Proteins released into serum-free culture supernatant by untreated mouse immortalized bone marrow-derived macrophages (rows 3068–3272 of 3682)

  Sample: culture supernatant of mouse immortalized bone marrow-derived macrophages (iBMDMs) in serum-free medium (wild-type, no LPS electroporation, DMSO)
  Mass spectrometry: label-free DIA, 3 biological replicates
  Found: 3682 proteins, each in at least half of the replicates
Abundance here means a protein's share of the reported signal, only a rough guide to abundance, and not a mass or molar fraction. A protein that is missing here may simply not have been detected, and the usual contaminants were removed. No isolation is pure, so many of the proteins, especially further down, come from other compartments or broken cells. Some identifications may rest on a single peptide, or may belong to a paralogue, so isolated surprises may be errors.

symbol	accession	protein name	abundance (ppm)	detected in	known location
Tbrg4	Q91YM4	FAST kinase domain-containing protein 4	11	2/3	mitochondrion
Rrp1b	Q91YK2	Ribosomal RNA processing protein 1 homolog B	11	3/3	nucleus and nucleolus
Dnmt3a	O88508	DNA (cytosine-5)-methyltransferase 3A	11	3/3	nucleus and chromosome
Ndufv3	Q8BK30	NADH dehydrogenase [ubiquinone] flavoprotein 3, mitochondrial	11	3/3	mitochondrion
Cep170	Q6A065	Centrosomal protein of 170 kDa	11	3/3	cytoplasm and cytoskeleton
Mrps18b	Q99N84	Small ribosomal subunit protein mS40	11	3/3	mitochondrion
Cdk9	Q99J95	Cyclin-dependent kinase 9	11	3/3	nucleus and cytoplasm
Spcs2	Q9CYN2	Signal peptidase complex subunit 2	11	3/3	endoplasmic reticulum
Dna2	Q6ZQJ5	DNA replication ATP-dependent helicase/nuclease DNA2	11	3/3	nucleus and mitochondrion
Slbp	P97440	Histone RNA hairpin-binding protein	11	3/3	cytoplasm and nucleus
Sil1	Q9EPK6	Nucleotide exchange factor SIL1	11	2/3	endoplasmic reticulum
Vps18	Q8R307	Vacuolar protein sorting-associated protein 18 homolog	11	3/3	late endosome membrane and lysosome
Dnaja3	Q99M87	DnaJ homolog subfamily A member 3, mitochondrial	11	3/3	mitochondrion and cytoplasm
Ctr9	Q62018	RNA polymerase-associated protein CTR9 homolog	11	3/3	nucleus
Trmt61a	Q80XC2	tRNA (adenine(58)-N(1))-methyltransferase catalytic subunit TRMT61A	11	3/3	nucleus
Hsd17b8	P50171	(3R)-3-hydroxyacyl-CoA dehydrogenase	11	3/3	mitochondrion
Dus3l	A0A0R4IZY9	tRNA-dihydrouridine(47) synthase	11	3/3	
Prkaa1	Q5EG47	5'-AMP-activated protein kinase catalytic subunit alpha-1	11	3/3	cytoplasm and nucleus
Hscb	Q8K3A0	Iron-sulfur cluster co-chaperone protein HscB	11	3/3	cytoplasm and mitochondrion
Ndufaf7	Q9CWG8	Protein arginine methyltransferase NDUFAF7, mitochondrial	11	3/3	mitochondrion
Asdurf	A0A494BB10	Asnsd1 upstream reading frame	11	3/3	
Mocs2	Q9Z223	Molybdopterin synthase catalytic subunit	11	3/3	cytoplasm and cytosol
Lias	Q99M04	Lipoyl synthase, mitochondrial	11	3/3	mitochondrion
Sp1	O89090	Transcription factor Sp1	11	2/3	nucleus and cytoplasm
Smn1	P97801	Survival motor neuron protein	11	3/3	nucleus and gem
Gnpnat1	Q9JK38	Glucosamine 6-phosphate N-acetyltransferase	11	3/3	Golgi and endosome membrane
Ttf2	Q5NC05	Transcription termination factor 2	11	3/3	cytoplasm and nucleus
Mccc2	Q3ULD5	Methylcrotonoyl-CoA carboxylase beta chain, mitochondrial	11	3/3	mitochondrion
Cyb5b	Q9CQX2	Cytochrome b5 type B	11	2/3	mitochondrion
Itpk1	Q8BYN3	Inositol-tetrakisphosphate 1-kinase	11	3/3	
Col4a6	B1AVK5	Collagen, type IV, alpha 6	11	3/3	
Pithd1	Q8BWR2	PITH domain-containing protein 1	11	3/3	cytoplasm
Trip12	G5E870	E3 ubiquitin-protein ligase TRIP12	11	3/3	nucleus and nucleoplasm
Parvg	Q9ERD8	Gamma-parvin	11	2/3	cell junction and focal adhesion
Rab21	P35282	Ras-related protein Rab-21	11	2/3	endoplasmic reticulum and Golgi
Stambp	Q9CQ26	STAM-binding protein	11	2/3	nucleus and membrane
Kcmf1	Q80UY2	E3 ubiquitin-protein ligase KCMF1	11	2/3	cytoplasm and late endosome
Cx3cl1	O35188	Fractalkine	11	3/3	cell membrane and secreted
Gabarap	Q9DCD6	Gamma-aminobutyric acid receptor-associated protein	11	2/3	cytoplasmic vesicle and autophagosome membrane
Mrpl21	Q9D1N9	Large ribosomal subunit protein bL21m	10	3/3	mitochondrion
Usp16	Q99LG0	Ubiquitin carboxyl-terminal hydrolase 16	10	3/3	nucleus and cytoplasm
Ipo8	Q7TMY7	Importin-8	10	3/3	cytoplasm and nucleus
Bud31	Q6PGH1	Protein BUD31 homolog	10	3/3	nucleus
Zc3h18	Q0P678	Zinc finger CCCH domain-containing protein 18	10	3/3	nucleus
Apoo	Q9DCZ4	MICOS complex subunit Mic26	10	3/3	mitochondrion and endoplasmic reticulum
Urm1	Q9D2P4	Ubiquitin-related modifier 1	10	2/3	cytoplasm
Mrgbp	Q9DAT2	MRG/MORF4L-binding protein	10	3/3	nucleus
Cebpb	P28033	CCAAT/enhancer-binding protein beta	10	3/3	nucleus and cytoplasm
Ecd	Q9CS74	Protein ecdysoneless homolog	10	3/3	cytoplasm and nucleus
Ndufab1	Q9CR21	Acyl carrier protein, mitochondrial	10	2/3	mitochondrion
Acbd3	Q8BMP6	Golgi resident protein GCP60	10	3/3	Golgi and mitochondrion
Iws1	Q8C1D8	Protein IWS1 homolog	10	3/3	nucleus
Diaph1	O08808	Protein diaphanous homolog 1	10	3/3	cell membrane and cell projection
Epn1	Q80VP1	Epsin-1	10	2/3	cytoplasm and cell membrane
Sypl1	O09117	Synaptophysin-like protein 1	10	2/3	cytoplasmic vesicle membrane and melanosome
Wwp2	Q9DBH0	NEDD4-like E3 ubiquitin-protein ligase WWP2	10	3/3	nucleus
Smg9	Q9DB90	Nonsense-mediated mRNA decay factor SMG9	10	3/3	
Isoc2a	P85094	Isochorismatase domain-containing protein 2A	10	2/3	cytoplasm and nucleus
Mtch2	Q791V5	Mitochondrial carrier homolog 2	10	3/3	mitochondrion
Arl1	P61211	ADP-ribosylation factor-like protein 1	10	3/3	Golgi and membrane
Ube2t	Q9CQ37	Ubiquitin-conjugating enzyme E2 T	10	2/3	nucleus
Cuedc2	Q9CXX9	CUE domain-containing protein 2	9.8	2/3	cytoplasm and nucleus
Ireb2	Q811J3	Iron-responsive element-binding protein 2	9.8	3/3	cytoplasm
Limd1	Q9QXD8	LIM domain-containing protein 1	9.8	3/3	cytoplasm and nucleus
Nudt1	P53368	Oxidized purine nucleoside triphosphate hydrolase	9.8	3/3	cytoplasm and nucleus
Stat6	P52633	Signal transducer and transcription activator 6	9.8	3/3	cytoplasm and nucleus
Nt5dc3	Q3UHB1	5'-nucleotidase domain-containing protein 3	9.7	2/3	
Qrich1	Q3UA37	Transcriptional regulator QRICH1	9.7	2/3	nucleus and cytoplasm
Atg16l1	Q8C0J2	Autophagy-related protein 16-1	9.7	2/3	cytoplasm and preautophagosomal structure membrane
Mrpl4	Q9DCU6	Large ribosomal subunit protein uL4m	9.7	3/3	mitochondrion
Pdrg1	P59048	p53 and DNA damage-regulated protein 1	9.7	2/3	cytoplasm
Snap23	O09044	Synaptosomal-associated protein 23	9.7	3/3	cell membrane and synapse
Cd72	P21855	B-cell differentiation antigen CD72	9.7	2/3	membrane
Pold1	P52431	DNA polymerase delta catalytic subunit	9.7	3/3	nucleus
Tmem30b/Tmem30a	Q8BHG3	Cell cycle control protein 50B	9.7	3/3	cell membrane
Mrpl37	Q921S7	Large ribosomal subunit protein mL37	9.6	3/3	mitochondrion
Mrps27	Q8BK72	Small ribosomal subunit protein mS27	9.6	3/3	cytoplasm and mitochondrion
Aatf	Q9JKX4	Protein AATF	9.6	2/3	nucleus and nucleolus
Clp1	Q99LI9	Polyribonucleotide 5'-hydroxyl-kinase Clp1	9.6	3/3	nucleus
Kctd17	E0CYQ0	Potassium channel tetramerisation domain containing 17	9.6	3/3	
Stau1	A2A5R8	Staufen double-stranded RNA binding protein 1	9.6	3/3	
Tia1	P52912	Cytotoxic granule associated RNA binding protein TIA1	9.6	3/3	nucleus and cytoplasm
Lars2	Q8VDC0	Probable leucine--tRNA ligase, mitochondrial	9.5	2/3	mitochondrion
Gatc	Q8CBY0	Glutamyl-tRNA(Gln) amidotransferase subunit C, mitochondrial	9.5	3/3	mitochondrion
Mlst8	Q9DCJ1	Target of rapamycin complex subunit LST8	9.5	2/3	lysosome and cytoplasm
RO60	O08848	RNA-binding protein Ro60	9.5	3/3	cytoplasm
Pip4k2c	Q91XU3	Phosphatidylinositol 5-phosphate 4-kinase type-2 gamma	9.4	2/3	endoplasmic reticulum and cytoplasm
Anapc7	Q9WVM3	Anaphase-promoting complex subunit 7	9.4	3/3	cytoplasm and cytoskeleton
Nfatc2	Q60591	Nuclear factor of activated T-cells, cytoplasmic 2	9.4	2/3	cytoplasm and nucleus
Srp68	Q8BMA6	Signal recognition particle subunit SRP68	9.4	2/3	cytoplasm and nucleus
Crnkl1	P63154	Crooked neck-like protein 1	9.4	2/3	nucleus
Lpp	Q8BFW7	Lipoma-preferred partner homolog	9.4	2/3	nucleus and cytoplasm
Map2k4	P47809	Dual specificity mitogen-activated protein kinase kinase 4	9.3	2/3	cytoplasm and nucleus
Eapp	Q5BU09	E2F-associated phosphoprotein	9.3	2/3	cytoplasm and nucleus
Camk1	Q91YS8	Calcium/calmodulin-dependent protein kinase type 1	9.3	3/3	cytoplasm and nucleus
Fam111a	Q9D2L9	Serine protease FAM111A	9.3	2/3	nucleus and chromosome
Srpk2	O54781	SRSF protein kinase 2	9.3	3/3	cytoplasm and nucleus
Camk2g	Q923T9	Calcium/calmodulin-dependent protein kinase type II subunit gamma	9.3	2/3	sarcoplasmic reticulum membrane
Cyb5r4	Q3TDX8	Cytochrome b5 reductase 4	9.3	3/3	endoplasmic reticulum
Vps28	Q9D1C8	Vacuolar protein sorting-associated protein 28 homolog	9.3	2/3	cell membrane and late endosome membrane
Pip5k1a	P70182	Phosphatidylinositol 4-phosphate 5-kinase type-1 alpha	9.2	2/3	cell membrane and cytoplasm
Selenof	Q9ERR7	Selenoprotein F	9.2	3/3	endoplasmic reticulum
Mtss1	Q8R1S4	Protein MTSS 1	9.2	3/3	cytoplasm and cytoskeleton
Snx30	Q8CE50	Sorting nexin-30	9.2	3/3	early endosome membrane
Coasy	Q9DBL7	Bifunctional coenzyme A synthase	9.2	2/3	cytoplasm and mitochondrion
Pyroxd1	Q3TMV7	Pyridine nucleotide-disulfide oxidoreductase domain-containing protein 1	9.2	3/3	nucleus and cytoplasm
Bloc1s4	Q8VED2	Biogenesis of lysosome-related organelles complex 1 subunit 4	9.2	2/3	cytoplasm
Pdcd2l	Q8C5N5	Programmed cell death protein 2-like	9.1	3/3	
Hif1an	Q8BLR9	Hypoxia-inducible factor 1-alpha inhibitor	9.1	3/3	nucleus and cytoplasm
Fnbp4	Q6ZQ03	Formin-binding protein 4	9.1	3/3	
Dglucy	Q8BH86	D-glutamate cyclase, mitochondrial	9.1	2/3	mitochondrion
Gpd2	Q64521	Glycerol-3-phosphate dehydrogenase, mitochondrial	9.1	2/3	mitochondrion
Mid1ip1	Q9CQ20	Mid1-interacting protein 1	9	2/3	nucleus and cytoplasm
Srprb	P47758	Signal recognition particle receptor subunit beta	9	3/3	endoplasmic reticulum
Adat2	Q6P6J0	tRNA-specific adenosine deaminase 2	9	3/3	
Ptrh2	Q8R2Y8	Peptidyl-tRNA hydrolase 2, mitochondrial	9	2/3	mitochondrion
Tax1bp1	Q3UKC1	Tax1-binding protein 1 homolog	9	2/3	cytoplasm and mitochondrion
Nol11	Q8BJW5	Nucleolar protein 11	9	3/3	nucleus and nucleolus
Pex7	P97865	Peroxisomal targeting signal 2 receptor	9	2/3	cytoplasm and cytosol
Mup2	P11589	Major urinary protein 2	8.9	2/3	secreted
Akap10	O88845	A-kinase anchor protein 10, mitochondrial	8.9	2/3	mitochondrion and membrane
Nagk	Q9QZ08	N-acetyl-D-glucosamine kinase	8.9	3/3	
Rab5b	P61021	Ras-related protein Rab-5B	8.9	2/3	cell membrane and early endosome membrane
Bcl2l13	P59017	Bcl-2-like protein 13	8.8	3/3	mitochondrion
Zc3h4	Q6ZPZ3	Zinc finger CCCH domain-containing protein 4	8.8	3/3	chromosome
Kidins220	A0A1Y7VME9	Kinase D-interacting substrate 220	8.8	2/3	
Ptpn1	P35821	Tyrosine-protein phosphatase non-receptor type 1	8.8	3/3	endoplasmic reticulum
Utp6	Q8VCY6	U3 small nucleolar RNA-associated protein 6 homolog	8.8	3/3	nucleus and nucleolus
Lamtor1	Q9CQ22	Ragulator complex protein LAMTOR1	8.7	3/3	lysosome and late endosome membrane
Man1a2	P39098	Mannosyl-oligosaccharide 1,2-alpha-mannosidase IB	8.7	3/3	Golgi
Tubgcp2	Q921G8	Gamma-tubulin complex component 2	8.7	3/3	cytoplasm and cytoskeleton
Hdgfl2	Q3UMU9	Hepatoma-derived growth factor-related protein 2	8.7	3/3	cytoplasm and nucleus
Rpl7l1	Q9D8M4	Large ribosomal subunit protein uL30-like 1	8.7	2/3	
Slc39a10	Q6P5F6	Zinc transporter ZIP10	8.7	2/3	cell membrane and apical cell membrane
Cant1	Q8VCF1	Soluble calcium-activated nucleotidase 1	8.7	2/3	endoplasmic reticulum and Golgi
Slc39a6	Q8C145	Zinc transporter ZIP6	8.6	2/3	cell membrane and cell projection
Pdpk1	Q9Z2A0	3-phosphoinositide-dependent protein kinase 1	8.6	3/3	cytoplasm and nucleus
Vrk3	Q8K3G5	Serine/threonine-protein kinase VRK3	8.6	2/3	nucleus and cytoplasm
Rrp15	Q9CYX7	RRP15-like protein	8.6	2/3	
Pmvk	Q9D1G2	Phosphomevalonate kinase	8.6	3/3	cytoplasm and cytosol
Nop14	Q8R3N1	Nucleolar protein 14	8.5	3/3	nucleus and nucleolus
Adat3	Q6PAT0	Probable inactive tRNA-specific adenosine deaminase-like protein 3	8.5	2/3	
Lcmt1	A0A0U1RNF2	Leucine carboxyl methyltransferase 1	8.5	3/3	
Atf7	Q3TZR9	Cyclic AMP-dependent transcription factor ATF-7	8.5	2/3	
Eno2	P17183	Gamma-enolase	8.5	2/3	cytoplasm and cell membrane
Lgalsl	Q8VED9	Galectin-related protein	8.5	2/3	
Syf2	Q9D198	Pre-mRNA-splicing factor SYF2	8.4	2/3	nucleus
Arid3a	Q62431	AT-rich interactive domain-containing protein 3A	8.4	3/3	nucleus and cytoplasm
Drap1	Q9D6N5	Dr1-associated corepressor	8.4	3/3	nucleus
Afg2a	Q3UMC0	ATPase family gene 2 protein homolog A	8.4	3/3	cytoplasm and mitochondrion
Nopchap1	Q9CX66	NOP protein chaperone 1	8.4	2/3	nucleus
Snf8	Q9CZ28	Vacuolar-sorting protein SNF8	8.4	3/3	cytoplasm and endosome membrane
Nudt4	Q8R2U6	Diphosphoinositol polyphosphate phosphohydrolase 2	8.3	2/3	cytoplasm
1600014C10Rik	A0A0U1RNT4	RIKEN cDNA 1600014C10 gene	8.3	2/3	
Fam168a	Q8BGZ2	Protein FAM168A	8.3	2/3	
Cttnbp2nl	Q99LJ0	CTTNBP2 N-terminal-like protein	8.2	2/3	cell projection and lamellipodium
Nrbp1	Q99J45	Nuclear receptor-binding protein	8.2	2/3	cytoplasm and cell cortex
Elof1	P60003	Transcription elongation factor 1 homolog	8.2	2/3	nucleus and chromosome
Gpkow	Q56A08	G-patch domain and KOW motifs-containing protein	8.2	2/3	nucleus
Dph6	Q9CQ28	Diphthine--ammonia ligase	8.2	3/3	
Gabpb2	P81069	GA-binding protein subunit beta-2	8.2	3/3	nucleus
Galt	Q03249	Galactose-1-phosphate uridylyltransferase	8.2	3/3	
Hectd3	Q3U487	E3 ubiquitin-protein ligase HECTD3	8.2	3/3	cytoplasm and perinuclear region
Slc44a1	Q6X893	Choline transporter-like protein 1	8.2	3/3	cell membrane and mitochondrion
Ppfia1	B2RXQ2	Ppfia1 protein	8.1	2/3	
Vav3	Q9R0C8	Guanine nucleotide exchange factor VAV3	8.1	3/3	
Echdc3	Q9D7J9	Enoyl-CoA hydratase domain-containing protein 3, mitochondrial	8.1	2/3	mitochondrion
Fbxo3	Q9DC63	F-box only protein 3	8	3/3	nucleus
Eif2d	Q61211	Eukaryotic translation initiation factor 2D	8	2/3	cytoplasm
Focad	A2AKG8	Focadhesin	8	2/3	cell junction and focal adhesion
Tprkb	Q8QZZ7	EKC/KEOPS complex subunit Tprkb	8	3/3	cytoplasm and cytosol
Tor1aip1	Q921T2	Torsin-1A-interacting protein 1	8	3/3	nucleus
Rnf214	Q8BFU3	RING finger protein 214	8	2/3	
Dpf2	Q61103	Zinc finger protein ubi-d4	8	3/3	nucleus and cytoplasm
Commd7	Q8BG94	COMM domain-containing protein 7	8	2/3	cytoplasmic vesicle
Degs1	O09005	Sphingolipid delta(4)-desaturase DES1	8	2/3	mitochondrion and endoplasmic reticulum
Virma	A2AIV2	Protein virilizer homolog	8	2/3	nucleus and nucleoplasm
Mrpl58	Q8R035	Large ribosomal subunit protein mL62	8	2/3	mitochondrion
Nup88	Q8CEC0	Nuclear pore complex protein Nup88	7.9	3/3	nucleus and nuclear pore complex
Hbs1l	Q69ZS7	HBS1-like protein	7.9	2/3	cytoplasm
Dlgap5	Q8K4R9	Disks large-associated protein 5	7.9	3/3	nucleus and cytoplasm
Pdia5	Q921X9	Protein disulfide-isomerase A5	7.9	2/3	endoplasmic reticulum
Leo1	Q5XJE5	RNA polymerase-associated protein LEO1	7.8	2/3	nucleus
Wrnip1	Q91XU0	ATPase WRNIP1	7.8	3/3	nucleus and cytoplasm
Irf2bpl	Q8K3X4	Probable E3 ubiquitin-protein ligase IRF2BPL	7.8	3/3	nucleus
Sugp1	Q8CH02	SURP and G-patch domain-containing protein 1	7.8	2/3	nucleus
Golga2	Q921M4	Golgin subfamily A member 2	7.8	2/3	Golgi and endoplasmic reticulum
Abhd10	Q6PE15	Palmitoyl-protein thioesterase ABHD10, mitochondrial	7.8	3/3	mitochondrion
Gan	Q8CA72	Gigaxonin	7.8	3/3	cytoplasm and cytoskeleton
Prxl2b	Q9DB60	Prostamide/prostaglandin F synthase	7.8	2/3	cytoplasm and cytosol
Def6	Q8C2K1	Differentially expressed in FDCP 6	7.8	2/3	cytoplasm and cell membrane
Prim1	P20664	DNA primase small subunit	7.7	2/3	
Mbd3	Q9Z2D8	Methyl-CpG-binding domain protein 3	7.7	2/3	nucleus and chromosome
Ndufb11	O09111	NADH dehydrogenase [ubiquinone] 1 beta subcomplex subunit 11, mitochondrial	7.6	3/3	mitochondrion
Snx15	Q91WE1	Sorting nexin-15	7.6	2/3	cytoplasm and membrane
Mrps21	P58059	Small ribosomal subunit protein bS21m	7.6	2/3	mitochondrion
Ikbkg	O88522	NF-kappa-B essential modulator	7.6	3/3	cytoplasm and nucleus
Zwint	Q9CQU5	Outer kinetochore KNL1 complex subunit ZWINT	7.5	2/3	nucleus and chromosome
Gvin1	Q80SU7	Interferon-induced very large GTPase 1	7.5	3/3	cytoplasm and cytosol
Mrps25	Q9D125	Small ribosomal subunit protein mS25	7.5	2/3	mitochondrion
Irak3	Q8K4B2	Interleukin-1 receptor-associated kinase 3	7.5	3/3	cytoplasm and nucleus
Ubr2	Q6WKZ8	E3 ubiquitin-protein ligase UBR2	7.5	2/3	nucleus and chromosome
Atpaf2	Q91YY4	ATP synthase mitochondrial F1 complex assembly factor 2	7.5	3/3	mitochondrion
Pop1	Q8K205	Processing of 1, ribonuclease P/MRP family, (S. cerevisiae)	7.4	3/3	
Marcks	P26645	Myristoylated alanine-rich C-kinase substrate	7.4	3/3	cell membrane and cytoplasm